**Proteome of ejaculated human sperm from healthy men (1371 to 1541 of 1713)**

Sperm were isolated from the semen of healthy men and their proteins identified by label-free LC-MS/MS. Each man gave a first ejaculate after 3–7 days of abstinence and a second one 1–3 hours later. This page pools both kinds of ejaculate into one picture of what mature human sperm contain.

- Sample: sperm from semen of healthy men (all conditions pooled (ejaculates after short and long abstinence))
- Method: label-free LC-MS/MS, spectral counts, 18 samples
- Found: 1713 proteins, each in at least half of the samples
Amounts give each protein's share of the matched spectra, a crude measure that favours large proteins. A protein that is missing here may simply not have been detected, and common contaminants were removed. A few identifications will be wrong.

- CTSG Cathepsin G [P08311]; 0.017%, detected in 11 of 18
- DIAPH2 Protein diaphanous homolog 2 [O60879]; 0.017%, detected in 10 of 18
- ERO1B ERO1-like protein beta [Q86YB8]; 0.017%, detected in 11 of 18
- ALDH16A1 Aldehyde dehydrogenase family 16 member A1 [Q8IZ83]; 0.017%, detected in 11 of 18
- PDILT Protein disulfide-isomerase-like protein of the testis [Q8N807]; 0.017%, detected in 10 of 18
- EXOC3 Exocyst complex component 3 [O60645]; 0.017%, detected in 12 of 18
- CST3 Cystatin-C [P01034]; 0.017%, detected in 9 of 18
- LRRFIP1 Leucine-rich repeat flightless-interacting protein 1 [Q32MZ4]; 0.017%, detected in 10 of 18
- STUB1 E3 ubiquitin-protein ligase CHIP [Q9UNE7]; 0.017%, detected in 10 of 18
- HDAC6 Protein deacetylase HDAC6 [Q9UBN7]; 0.017%, detected in 11 of 18
- HTT Huntingtin [P42858]; 0.017%, detected in 11 of 18
- DNAI4 Dynein axonemal intermediate chain 4 [Q5VTH9]; 0.017%, detected in 10 of 18
- GDPD1 Lysophospholipase D GDPD1 [Q8N9F7]; 0.017%, detected in 10 of 18
- DARS2 Aspartate--tRNA ligase, mitochondrial [Q6PI48]; 0.017%, detected in 10 of 18
- HECTD1 E3 ubiquitin-protein ligase HECTD1 [Q9ULT8]; 0.017%, detected in 12 of 18
- MTX1 Metaxin-1 [Q13505]; 0.017%, detected in 10 of 18
- NUDCD3 NudC domain-containing protein 3 [Q8IVD9]; 0.017%, detected in 9 of 18
- VAT1 Synaptic vesicle membrane protein VAT-1 homolog [Q99536]; 0.017%, detected in 10 of 18
- SPATA31D1 Spermatogenesis-associated protein 31D1 [Q6ZQQ2]; 0.017%, detected in 10 of 18
- RMC1 Regulator of MON1-CCZ1 complex [Q96DM3]; 0.017%, detected in 11 of 18
- CTH Cystathionine gamma-lyase [P32929]; 0.017%, detected in 10 of 18
- EQTN Equatorin [Q9NQ60]; 0.017%, detected in 9 of 18
- TMED4 Transmembrane emp24 domain-containing protein 4 [Q7Z7H5]; 0.017%, detected in 10 of 18
- CEP135 Centrosomal protein of 135 kDa [Q66GS9]; 0.017%, detected in 11 of 18
- CHCHD3 MICOS complex subunit MIC19 [Q9NX63]; 0.017%, detected in 9 of 18
- GNL1 Guanine nucleotide-binding protein-like 1 [P36915]; 0.017%, detected in 9 of 18
- EIF4A2 Eukaryotic initiation factor 4A-II [Q14240]; 0.017%, detected in 10 of 18
- CFAP61 Cilia- and flagella-associated protein 61 [Q8NHU2]; 0.017%, detected in 11 of 18
- FSTL1 Follistatin-related protein 1 [Q12841]; 0.017%, detected in 10 of 18
- FKBP2 Peptidyl-prolyl cis-trans isomerase FKBP2 [P26885]; 0.017%, detected in 9 of 18
- RPS14 Small ribosomal subunit protein uS11 [P62263]; 0.017%, detected in 10 of 18
- THNSL1 Threonine synthase-like 1 [Q8IYQ7]; 0.017%, detected in 9 of 18
- PDHX Pyruvate dehydrogenase protein X component, mitochondrial [O00330]; 0.017%, detected in 9 of 18
- DERA Deoxyribose-phosphate aldolase [Q9Y315]; 0.017%, detected in 11 of 18
- ISYNA1 Inositol-3-phosphate synthase 1 [Q9NPH2]; 0.017%, detected in 10 of 18
- BRK1 Protein BRICK1 [Q8WUW1]; 0.017%, detected in 9 of 18
- ATG2B Autophagy-related protein 2 homolog B [Q96BY7]; 0.017%, detected in 12 of 18
- RNASE4 Ribonuclease 4 [P34096]; 0.017%, detected in 9 of 18
- STKLD1 Serine/threonine kinase-like domain-containing protein STKLD1 [Q8NE28]; 0.017%, detected in 11 of 18
- PBDC1 Protein PBDC1 [Q9BVG4]; 0.017%, detected in 11 of 18
- CFAP54 Cilia- and flagella-associated protein 54 [Q96N23]; 0.017%, detected in 10 of 18
- NIBAN2 Protein Niban 2 [Q96TA1]; 0.017%, detected in 11 of 18
- TOM1L2 TOM1-like protein 2 [Q6ZVM7]; 0.017%, detected in 11 of 18
- VASP Vasodilator-stimulated phosphoprotein [P50552]; 0.017%, detected in 11 of 18
- EIF5A Eukaryotic translation initiation factor 5A-1 [P63241]; 0.017%, detected in 10 of 18
- ATP6V1H V-type proton ATPase subunit H [Q9UI12]; 0.017%, detected in 10 of 18
- EFL1 Elongation factor-like GTPase 1 [Q7Z2Z2]; 0.017%, detected in 10 of 18
- UAP1L1 UDP-N-acetylhexosamine pyrophosphorylase-like protein 1 [Q3KQV9]; 0.017%, detected in 9 of 18
- PSMA8 Proteasome subunit alpha-type 8 [Q8TAA3]; 0.017%, detected in 9 of 18
- SEC14L2 SEC14-like protein 2 [O76054]; 0.017%, detected in 9 of 18
- ARIH1 E3 ubiquitin-protein ligase ARIH1 [Q9Y4X5]; 0.017%, detected in 9 of 18
- CSRP1 Cysteine and glycine-rich protein 1 [P21291]; 0.017%, detected in 9 of 18
- PPCS Phosphopantothenate--cysteine ligase [Q9HAB8]; 0.017%, detected in 9 of 18
- FSCN3 Fascin-3 [Q9NQT6]; 0.017%, detected in 9 of 18
- OCRL Inositol polyphosphate 5-phosphatase OCRL [Q01968]; 0.017%, detected in 9 of 18
- NUP88 Nuclear pore complex protein Nup88 [Q99567]; 0.017%, detected in 9 of 18
- SUN5 SUN domain-containing protein 5 [Q8TC36]; 0.017%, detected in 9 of 18
- IFT70A Intraflagellar transport protein 70A [Q86WT1]; 0.016%, detected in 9 of 18
- NAPG Gamma-soluble NSF attachment protein [Q99747]; 0.016%, detected in 9 of 18
- TTC12 Tetratricopeptide repeat protein 12 [Q9H892]; 0.016%, detected in 9 of 18
- OLA1 Obg-like ATPase 1 [Q9NTK5]; 0.016%, detected in 9 of 18
- ACTA1 Actin, alpha skeletal muscle [P68133]; 0.016%, detected in 9 of 18
- GPHN Gephyrin [Q9NQX3]; 0.016%, detected in 9 of 18
- SLC25A1 Tricarboxylate transport protein, mitochondrial [P53007]; 0.015%, detected in 9 of 18
- CHID1 Chitinase domain-containing protein 1 [Q9BWS9]; 0.015%, detected in 9 of 18
- PYCR3 Pyrroline-5-carboxylate reductase 3 [Q53H96]; 0.015%, detected in 10 of 18
- SLC25A24 Mitochondrial adenyl nucleotide antiporter SLC25A24 [Q6NUK1]; 0.015%, detected in 10 of 18
- EXOC8 Exocyst complex component 8 [Q8IYI6]; 0.015%, detected in 11 of 18
- RABEP2 Rab GTPase-binding effector protein 2 [Q9H5N1]; 0.015%, detected in 10 of 18
- SRPK2 SRSF protein kinase 2 [P78362]; 0.015%, detected in 11 of 18
- PMVK Phosphomevalonate kinase [Q15126]; 0.015%, detected in 9 of 18
- SAMM50 Sorting and assembly machinery component 50 homolog [Q9Y512]; 0.015%, detected in 11 of 18
- NAXE NAD(P)H-hydrate epimerase [Q8NCW5]; 0.015%, detected in 10 of 18
- NUP58 Nucleoporin p58/p45 [Q9BVL2]; 0.015%, detected in 11 of 18
- NDUFS8 NADH dehydrogenase [ubiquinone] iron-sulfur protein 8, mitochondrial [O00217]; 0.015%, detected in 9 of 18
- RAB1B Ras-related protein Rab-1B [Q9H0U4]; 0.015%, detected in 10 of 18
- CACNA2D2 Voltage-dependent calcium channel subunit alpha-2/delta-2 [Q9NY47]; 0.015%, detected in 10 of 18
- FAF2 FAS-associated factor 2 [Q96CS3]; 0.015%, detected in 10 of 18
- MTAP S-methyl-5'-thioadenosine phosphorylase [Q13126]; 0.015%, detected in 10 of 18
- KRT19 Keratin, type I cytoskeletal 19 [P08727]; 0.015%, detected in 10 of 18
- OTUB2 Ubiquitin thioesterase OTUB2 [Q96DC9]; 0.015%, detected in 10 of 18
- DRC3 Dynein regulatory complex subunit 3 [Q9H069]; 0.015%, detected in 11 of 18
- EIF4B Eukaryotic translation initiation factor 4B [P23588]; 0.015%, detected in 11 of 18
- CIAPIN1 Anamorsin [Q6FI81]; 0.015%, detected in 10 of 18
- AAK1 AP2-associated protein kinase 1 [Q2M2I8]; 0.015%, detected in 10 of 18
- RBBP9 Serine hydrolase RBBP9 [O75884]; 0.015%, detected in 9 of 18
- MAGED2 Melanoma-associated antigen D2 [Q9UNF1]; 0.015%, detected in 11 of 18
- AKAP12 A-kinase anchor protein 12 [Q02952]; 0.015%, detected in 11 of 18
- CEP76 Centrosomal protein of 76 kDa [Q8TAP6]; 0.015%, detected in 10 of 18
- PNPT1 Polyribonucleotide nucleotidyltransferase 1, mitochondrial [Q8TCS8]; 0.015%, detected in 11 of 18
- PRPSAP1 Phosphoribosyl pyrophosphate synthase-associated protein 1 [Q14558]; 0.015%, detected in 9 of 18
- GLIPR1L2 GLIPR1-like protein 2 [Q4G1C9]; 0.015%, detected in 9 of 18
- CHMP2B Charged multivesicular body protein 2b [Q9UQN3]; 0.015%, detected in 11 of 18
- RALGAPA1 Ral GTPase-activating protein subunit alpha-1 [Q6GYQ0]; 0.015%, detected in 10 of 18
- SLC25A12 Electrogenic aspartate/glutamate antiporter SLC25A12, mitochondrial [O75746]; 0.015%, detected in 9 of 18
- BAIAP2 BAR/IMD domain-containing adapter protein 2 [Q9UQB8]; 0.015%, detected in 9 of 18
- MYO5C Unconventional myosin-Vc [Q9NQX4]; 0.015%, detected in 11 of 18
- DNAAF5 Dynein axonemal assembly factor 5 [Q86Y56]; 0.015%, detected in 11 of 18
- UBR3 E3 ubiquitin-protein ligase UBR3 [Q6ZT12]; 0.015%, detected in 10 of 18
- THTPA Thiamine-triphosphatase [Q9BU02]; 0.015%, detected in 10 of 18
- ATG16L1 Autophagy-related protein 16-1 [Q676U5]; 0.015%, detected in 10 of 18
- COG4 Conserved oligomeric Golgi complex subunit 4 [Q9H9E3]; 0.015%, detected in 10 of 18
- COPS2 COP9 signalosome complex subunit 2 [P61201]; 0.015%, detected in 9 of 18
- IQSEC1 IQ motif and SEC7 domain-containing protein 1 [Q6DN90]; 0.015%, detected in 10 of 18
- SAR1A Small COPII coat GTPase SAR1A [Q9NR31]; 0.015%, detected in 10 of 18
- COG2 Conserved oligomeric Golgi complex subunit 2 [Q14746]; 0.015%, detected in 10 of 18
- ARHGEF1 Rho guanine nucleotide exchange factor 1 [Q92888]; 0.015%, detected in 11 of 18
- ERLEC1 Endoplasmic reticulum lectin 1 [Q96DZ1]; 0.015%, detected in 10 of 18
- SNX5 Sorting nexin-5 [Q9Y5X3]; 0.015%, detected in 10 of 18
- TSNAXIP1 Translin-associated factor X-interacting protein 1 [Q2TAA8]; 0.015%, detected in 11 of 18
- TUT7 Terminal uridylyltransferase 7 [Q5VYS8]; 0.015%, detected in 11 of 18
- GET3 ATPase GET3 [O43681]; 0.015%, detected in 10 of 18
- EIF3F Eukaryotic translation initiation factor 3 subunit F [O00303]; 0.015%, detected in 9 of 18
- CSNK2B Casein kinase II subunit beta [P67870]; 0.015%, detected in 9 of 18
- MDH1B Putative malate dehydrogenase 1B [Q5I0G3]; 0.015%, detected in 10 of 18
- FAM161A Protein FAM161A [Q3B820]; 0.015%, detected in 11 of 18
- KLC2 Kinesin light chain 2 [Q9H0B6]; 0.015%, detected in 10 of 18
- RPL35A Large ribosomal subunit protein eL33 [P18077]; 0.015%, detected in 10 of 18
- RRM1 Ribonucleoside-diphosphate reductase large subunit [P23921]; 0.015%, detected in 9 of 18
- PELO Protein pelota homolog [Q9BRX2]; 0.015%, detected in 11 of 18
- TPTE Putative tyrosine-protein phosphatase TPTE [P56180]; 0.015%, detected in 10 of 18
- ATP6V1E1 V-type proton ATPase subunit E 1 [P36543]; 0.015%, detected in 9 of 18
- GRK2 Beta-adrenergic receptor kinase 1 [P25098]; 0.015%, detected in 10 of 18
- HERC1 Probable E3 ubiquitin-protein ligase HERC1 [Q15751]; 0.015%, detected in 11 of 18
- IQCD Dynein regulatory complex protein 10 [Q96DY2]; 0.015%, detected in 10 of 18
- CCDC183 Coiled-coil domain-containing protein 183 [Q5T5S1]; 0.015%, detected in 9 of 18
- MTPN Myotrophin [P58546]; 0.015%, detected in 9 of 18
- RIC8A Chaperone Ric-8A [Q9NPQ8]; 0.015%, detected in 10 of 18
- HBS1L HBS1-like protein [Q9Y450]; 0.015%, detected in 11 of 18
- CNOT1 CCR4-NOT transcription complex subunit 1 [A5YKK6]; 0.015%, detected in 10 of 18
- CHUK Inhibitor of nuclear factor kappa-B kinase subunit alpha [O15111]; 0.015%, detected in 9 of 18
- TPM1 Tropomyosin alpha-1 chain [P09493]; 0.015%, detected in 9 of 18
- CYB5R3 NADH-cytochrome b5 reductase 3 [P00387]; 0.015%, detected in 10 of 18
- ZC3HAV1 Zinc finger CCCH-type antiviral protein 1 [Q7Z2W4]; 0.015%, detected in 11 of 18
- THSD4 Thrombospondin type-1 domain-containing protein 4 [Q6ZMP0]; 0.015%, detected in 10 of 18
- STT3B Dolichyl-diphosphooligosaccharide--protein glycosyltransferase subunit STT3B [Q8TCJ2]; 0.015%, detected in 9 of 18
- BANF1 Barrier-to-autointegration factor [O75531]; 0.015%, detected in 9 of 18
- PGAM5 Serine/threonine-protein phosphatase PGAM5, mitochondrial [Q96HS1]; 0.015%, detected in 10 of 18
- IFT57 Intraflagellar transport protein 57 homolog [Q9NWB7]; 0.015%, detected in 9 of 18
- HNRNPH1 Heterogeneous nuclear ribonucleoprotein H [P31943]; 0.015%, detected in 11 of 18
- RAF1 RAF proto-oncogene serine/threonine-protein kinase [P04049]; 0.015%, detected in 9 of 18
- ABCB6 ATP-binding cassette sub-family B member 6 [Q9NP58]; 0.015%, detected in 10 of 18
- PFAS Phosphoribosylformylglycinamidine synthase [O15067]; 0.015%, detected in 9 of 18
- COPS6 COP9 signalosome complex subunit 6 [Q7L5N1]; 0.015%, detected in 9 of 18
- PICK1 PRKCA-binding protein [Q9NRD5]; 0.015%, detected in 10 of 18
- REPS2 RalBP1-associated Eps domain-containing protein 2 [Q8NFH8]; 0.015%, detected in 9 of 18
- EFR3A Protein EFR3 homolog A [Q14156]; 0.015%, detected in 9 of 18
- RSPH14 Radial spoke head 14 homolog [Q9UHP6]; 0.015%, detected in 9 of 18
- TTC21A Tetratricopeptide repeat protein 21A [Q8NDW8]; 0.015%, detected in 10 of 18
- GNPDA1 Glucosamine-6-phosphate deaminase 1 [P46926]; 0.015%, detected in 10 of 18
- SPMIP9 Protein SPMIP9 [Q96LM6]; 0.015%, detected in 10 of 18
- ARPC1B Actin-related protein 2/3 complex subunit 1B [O15143]; 0.015%, detected in 9 of 18
- ABCF1 ATP-binding cassette sub-family F member 1 [Q8NE71]; 0.015%, detected in 10 of 18
- ASCC3 Activating signal cointegrator 1 complex subunit 3 [Q8N3C0]; 0.015%, detected in 9 of 18
- TOM1 Target of Myb1 membrane trafficking protein [O60784]; 0.015%, detected in 10 of 18
- FBLN2 Fibulin-2 [P98095]; 0.015%, detected in 9 of 18
- ATG4B Cysteine protease ATG4B [Q9Y4P1]; 0.015%, detected in 9 of 18
- USP11 Ubiquitin carboxyl-terminal hydrolase 11 [P51784]; 0.015%, detected in 9 of 18
- PTRHD1 Putative peptidyl-tRNA hydrolase PTRHD1 [Q6GMV3]; 0.015%, detected in 9 of 18
- APOA1 Apolipoprotein A-I [P02647]; 0.015%, detected in 10 of 18
- COASY Bifunctional coenzyme A synthase [Q13057]; 0.015%, detected in 9 of 18
- GNAS Guanine nucleotide-binding protein G(s) subunit alpha isoforms short [P63092]; 0.015%, detected in 10 of 18
- RPL17 Large ribosomal subunit protein uL22 [P18621]; 0.015%, detected in 9 of 18
- TOP2A DNA topoisomerase 2-alpha [P11388]; 0.015%, detected in 11 of 18
- SIL1 Nucleotide exchange factor SIL1 [Q9H173]; 0.015%, detected in 10 of 18
- RSPH3 Radial spoke head protein 3 homolog [Q86UC2]; 0.015%, detected in 9 of 18
- PPP2R1B Serine/threonine-protein phosphatase 2A 65 kDa regulatory subunit A beta isoform [P30154]; 0.015%, detected in 9 of 18
- ARMC8 Armadillo repeat-containing protein 8 [Q8IUR7]; 0.015%, detected in 10 of 18
- NRBP1 Nuclear receptor-binding protein [Q9UHY1]; 0.015%, detected in 10 of 18
- FOCAD Focadhesin [Q5VW36]; 0.015%, detected in 9 of 18
- CHMP4B Charged multivesicular body protein 4b [Q9H444]; 0.013%, detected in 10 of 18